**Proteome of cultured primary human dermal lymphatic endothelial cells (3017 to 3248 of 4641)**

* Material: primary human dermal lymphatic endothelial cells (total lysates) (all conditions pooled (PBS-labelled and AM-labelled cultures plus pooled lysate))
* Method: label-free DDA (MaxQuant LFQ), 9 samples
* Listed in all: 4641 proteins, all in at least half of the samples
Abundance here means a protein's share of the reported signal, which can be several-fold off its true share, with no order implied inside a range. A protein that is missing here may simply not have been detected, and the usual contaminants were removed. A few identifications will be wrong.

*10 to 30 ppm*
* ABHD16A – Phosphatidylserine lipase ABHD16A
* AFG2A – ATPase family gene 2 protein homolog A
* AFTPH – Aftiphilin
* AGRN – Agrin
* ANKLE2 – Ankyrin repeat and LEM domain-containing protein 2
* ARHGAP26 – Rho GTPase-activating protein 26
* ARHGEF15 – Rho guanine nucleotide exchange factor 15
* ARL8A – ADP-ribosylation factor-like protein 8A
* ARMC8 – Armadillo repeat-containing protein 8
* ATP2C1 – Calcium-transporting ATPase type 2C member 1
* ATP5F1D – ATP synthase F(1) complex subunit delta, mitochondrial
* ATP6AP1 – V-type proton ATPase subunit S1
* ATP6AP2 – Renin receptor
* ATRX – Transcriptional regulator ATRX
* B3GLCT – Beta-1,3-glucosyltransferase
* BET1 – BET1 homolog
* BIN1 – Myc box-dependent-interacting protein 1
* BPGM – Bisphosphoglycerate mutase
* BROX – BRO1 domain-containing protein BROX
* CAMSAP2 – Calmodulin-regulated spectrin-associated protein 2
* CASP10 – Caspase-10
* CBX1 – Chromobox protein homolog 1
* CD34 – Hematopoietic progenitor cell antigen CD34
* CD46 – Membrane cofactor protein
* CDC16 – Cell division cycle protein 16 homolog
* CDIPT – CDP-diacylglycerol--inositol 3-phosphatidyltransferase
* CDK17 – Cyclin-dependent kinase 17
* CHMP6 – Charged multivesicular body protein 6
* CHMP7 – Charged multivesicular body protein 7
* CHST14 – Carbohydrate sulfotransferase 14
* CLEC3B – Tetranectin
* COA3 – Cytochrome c oxidase assembly factor 3 homolog, mitochondrial
* CREB1/ATF1 – Cyclic AMP-responsive element-binding protein 1
* CST3 – Cystatin-C
* CTDP1 – RNA polymerase II subunit A C-terminal domain phosphatase
* CUX1 – Protein CASP
* CYB5B – Cytochrome b5 type B
* DCTPP1 – dCTP pyrophosphatase 1
* DDX18 – ATP-dependent RNA helicase DDX18
* DERL1 – Derlin-1
* DHODH – Dihydroorotate dehydrogenase (quinone), mitochondrial
* DHRS1 – Dehydrogenase/reductase SDR family member 1
* DNAJC2 – DnaJ homolog subfamily C member 2
* EFNB1 – Ephrin-B1
* EGLN1 – Egl nine homolog 1
* EHHADH – Peroxisomal bifunctional enzyme
* ESM1 – Endothelial cell-specific molecule 1
* EXD2 – Exonuclease 3'-5' domain-containing protein 2
* EXOG – Nuclease EXOG, mitochondrial
* FLI1 – Friend leukemia integration 1 transcription factor
* FMNL2 – Formin-like protein 2
* FRMD6 – FERM domain-containing protein 6
* FTH1 – Ferritin heavy chain
* GATAD2A – Transcriptional repressor p66-alpha
* GATD1 – Glutamine amidotransferase-like class 1 domain-containing protein 1
* GIPC2 – PDZ domain-containing protein GIPC2
* GLMN – Glomulin
* GNPAT – Dihydroxyacetone phosphate acyltransferase
* GNPDA2 – Glucosamine-6-phosphate deaminase 2
* GOLGA5 – Golgin subfamily A member 5
* GPHN – Gephyrin
* GRB10 – Growth factor receptor-bound protein 10
* GSPT2 – Eukaryotic peptide chain release factor GTP-binding subunit ERF3B
* GTF2E2 – Transcription initiation factor IIE subunit beta
* GTF3C5 – General transcription factor 3C polypeptide 5
* GTPBP4 – GTP-binding protein 4
* HEATR5B – HEAT repeat-containing protein 5B
* HID1 – Protein HID1
* HSPA4L – Heat shock 70 kDa protein 4L
* HYAL2 – Hyaluronidase-2
* IFT27 – Intraflagellar transport protein 27 homolog
* INPP5D – Phosphatidylinositol 3,4,5-trisphosphate 5-phosphatase 1
* INPPL1 – Phosphatidylinositol 3,4,5-trisphosphate 5-phosphatase 2
* INTS13 – Integrator complex subunit 13
* IRAK4 – Interleukin-1 receptor-associated kinase 4
* ISOC2 – Isochorismatase domain-containing protein 2
* KIF13B – Kinesin-like protein KIF13B
* KIF3A – Kinesin-like protein KIF3A
* LARP7 – La-related protein 7
* LGMN – Legumain
* LIN7C/LIN7A – Protein lin-7 homolog C
* LRRC57 – Leucine-rich repeat-containing protein 57
* LRRC8C – Volume-regulated anion channel subunit LRRC8C
* LSG1 – Large subunit GTPase 1 homolog
* LSM1 – U6 snRNA-associated Sm-like protein LSm1
* LTBP2 – Latent-transforming growth factor beta-binding protein 2
* LZIC – Protein LZIC
* MAD1L1 – Mitotic spindle assembly checkpoint protein MAD1
* MAIP1 – m-AAA protease-interacting protein 1, mitochondrial
* MARCHF5 – E3 ubiquitin-protein ligase MARCHF5
* MCCC1 – Methylcrotonoyl-CoA carboxylase subunit alpha, mitochondrial
* MON2 – Protein MON2 homolog
* MPG – DNA-3-methyladenine glycosylase
* MPHOSPH10 – U3 small nucleolar ribonucleoprotein protein MPP10
* MRPL18 – Large ribosomal subunit protein uL18m
* MRPL53 – Large ribosomal subunit protein mL53
* MRPS16 – Small ribosomal subunit protein bS16m
* MRPS2 – Small ribosomal subunit protein uS2m
* MRPS26 – Small ribosomal subunit protein mS26
* MTX2 – Metaxin-2
* NADSYN1 – Glutamine-dependent NAD(+) synthetase
* NAGLU – Alpha-N-acetylglucosaminidase
* NDUFAF4 – NADH dehydrogenase [ubiquinone] 1 alpha subcomplex assembly factor 4
* NDUFB5 – NADH dehydrogenase [ubiquinone] 1 beta subcomplex subunit 5, mitochondrial
* NDUFS6 – NADH dehydrogenase [ubiquinone] iron-sulfur protein 6, mitochondrial
* NELFE – Negative elongation factor E
* NOB1 – RNA-binding protein NOB1
* NOC3L – Nucleolar complex protein 3 homolog
* NOP10 – H/ACA ribonucleoprotein complex subunit 3
* NTAN1 – Protein N-terminal asparagine amidohydrolase
* PACSIN3 – Protein kinase C and casein kinase substrate in neurons protein 3
* PALS1 – Protein PALS1
* PARP14 – Protein mono-ADP-ribosyltransferase PARP14
* PELO – Protein pelota homolog
* PI4K2A – Phosphatidylinositol 4-kinase type 2-alpha
* PI4KA – Phosphatidylinositol 4-kinase alpha
* PIP4K2B – Phosphatidylinositol 5-phosphate 4-kinase type-2 beta
* PLRG1 – Pleiotropic regulator 1
* PLXNB2 – Plexin-B2
* PNO1 – RNA-binding protein PNO1
* PPIE – Peptidyl-prolyl cis-trans isomerase E
* PPP1R2/PPP1R2B – Protein phosphatase inhibitor 2
* PQBP1 – Polyglutamine-binding protein 1
* PRAG1 – Inactive tyrosine-protein kinase PRAG1
* PRKCD – Protein kinase C delta type
* PRORP – Mitochondrial ribonuclease P catalytic subunit
* PSMB9 – Proteasome subunit beta type-9
* PTBP3 – Polypyrimidine tract-binding protein 3
* QSOX1 – Sulfhydryl oxidase 1
* RAD21 – Double-strand-break repair protein rad21 homolog
* RBCK1 – RanBP-type and C3HC4-type zinc finger-containing protein 1
* RBM26 – RNA-binding protein 26
* RBM42 – RNA-binding protein 42
* RBM5 – RNA-binding protein 5
* RETREG3 – Reticulophagy regulator 3
* RGL2 – Ral guanine nucleotide dissociation stimulator-like 2
* RNMT – mRNA cap guanine-N(7) methyltransferase
* RPRD1A – Regulation of nuclear pre-mRNA domain-containing protein 1A
* RRAGC/RRAGD – Ras-related GTP-binding protein C
* RWDD1 – RWD domain-containing protein 1
* SCD – Stearoyl-CoA desaturase
* SCD5 – Stearoyl-CoA desaturase 5
* SCRN2 – Secernin-2
* SEC14L2 – SEC14-like protein 2
* SEL1L – Protein sel-1 homolog 1
* SELENOS – Selenoprotein S
* SH2D3C – SH2 domain-containing protein 3C
* SHOC2 – Leucine-rich repeat protein SHOC-2
* SLC25A22 – Mitochondrial glutamate carrier 1
* SLC35B2 – Adenosine 3'-phospho 5'-phosphosulfate transporter 1
* SLC4A1AP – Kanadaptin
* SMARCB1 – SWI/SNF-related matrix-associated actin-dependent regulator of chromatin subfamily B member 1
* SNAPIN – SNARE-associated protein Snapin
* SPAG7 – Sperm-associated antigen 7
* SPG21 – Maspardin
* SPRYD4 – SPRY domain-containing protein 4
* SSH3 – Protein phosphatase Slingshot homolog 3
* STAT2 – Signal transducer and activator of transcription 2
* STRN4 – Striatin-4
* SUMF1 – Formylglycine-generating enzyme
* TBC1D23 – TBC1 domain family member 23
* TBL1XR1 – F-box-like/WD repeat-containing protein TBL1XR1
* TEP1 – Telomerase protein component 1
* TFCP2 – Alpha-globin transcription factor CP2
* TMEM9B – Transmembrane protein 9B
* TPK1 – Thiamine pyrophosphokinase 1
* TPRG1L – Tumor protein p63-regulated gene 1-like protein
* TRAM1 – Translocating chain-associated membrane protein 1
* TRAPPC5 – Trafficking protein particle complex subunit 5
* UBTD1/UBTD2 – Ubiquitin domain-containing protein 1
* UBXN7 – UBX domain-containing protein 7
* UHRF2 – E3 ubiquitin-protein ligase UHRF2
* UPF2 – Regulator of nonsense transcripts 2
* VAC14 – Protein VAC14 homolog
* VPS37A – Vacuolar protein sorting-associated protein 37A
* WASL – Actin nucleation-promoting factor WASL
* WDR55 – WD repeat-containing protein 55
* WDR77 – Methylosome protein WDR77
* WDR82 – WD repeat-containing protein 82
* YAP1 – Transcriptional coactivator YAP1
* YIPF3 – Protein YIPF3
* YIPF4 – Protein YIPF4
* ZC3HAV1L – Zinc finger CCCH-type antiviral protein 1-like
* ZZEF1 – Zinc finger ZZ-type and EF-hand domain-containing protein 1

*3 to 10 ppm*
* ANAPC1 – Anaphase-promoting complex subunit 1
* AP1S1 – AP-1 complex subunit sigma-1A
* AP1S2 – AP-1 complex subunit sigma-2
* AQR – RNA helicase aquarius
* ARIH1 – E3 ubiquitin-protein ligase ARIH1
* BMP2K – BMP-2-inducible protein kinase
* C1QTNF3 – Complement C1q tumor necrosis factor-related protein 3
* CDC123 – Translation initiation factor eIF2 assembly protein
* CDK2 – Cyclin-dependent kinase 2
* CEP41 – Centrosomal protein of 41 kDa
* COX20 – Cytochrome c oxidase assembly protein COX20, mitochondrial
* CTPS2 – CTP synthase 2
* DECR2 – Peroxisomal 2,4-dienoyl-CoA reductase [(3E)-enoyl-CoA-producing]
* EMG1 – Ribosomal RNA small subunit methyltransferase NEP1
* EML1 – Echinoderm microtubule-associated protein-like 1
* ERG28 – Ergosterol biosynthetic protein 28 homolog
* ERGIC2 – Endoplasmic reticulum-Golgi intermediate compartment protein 2
* FAM241A – Uncharacterized protein FAM241A
* GABPA – GA-binding protein alpha chain
* GLYR1 – Cytokine-like nuclear factor N-PAC
* GNAI3 – Guanine nucleotide-binding protein G(i) subunit alpha-3
* GPN1 – GPN-loop GTPase 1
* GTPBP6 – Putative GTP-binding protein 6
* IMP3 – U3 small nucleolar ribonucleoprotein protein IMP3
* LCMT1 – Leucine carboxyl methyltransferase 1
* ME3 – NADP-dependent malic enzyme, mitochondrial
* MRPL52 – Large ribosomal subunit protein mL52
* MRPL55 – Large ribosomal subunit protein mL55
* MRPS10 – Small ribosomal subunit protein uS10m
* MRPS14 – Small ribosomal subunit protein uS14m
* MVK – Mevalonate kinase
* MYO18A – Unconventional myosin-XVIIIa
* NDE1 – Nuclear distribution protein nudE homolog 1
* NDUFC2/NDUFC2-KCTD14 – NADH dehydrogenase [ubiquinone] 1 subunit C2
* OS9 – Protein OS-9
* OSBPL11 – Oxysterol-binding protein-related protein 11
* OSGEP – tRNA N6-adenosine threonylcarbamoyltransferase
* PHAX – Phosphorylated adapter RNA export protein
* POLR2H – DNA-directed RNA polymerases I, II, and III subunit RPABC3
* PRCC – Proline-rich protein PRCC
* SIAE – Sialate O-acetylesterase
* SULF2 – Extracellular sulfatase Sulf-2
* SUOX – Sulfite oxidase, mitochondrial
* TBC1D10B – TBC1 domain family member 10B
* TGFBI – Transforming growth factor-beta-induced protein ig-h3
* TMOD2 – Tropomodulin-2
* UBE2V2 – Ubiquitin-conjugating enzyme E2 variant 2
* VPS50 – Syndetin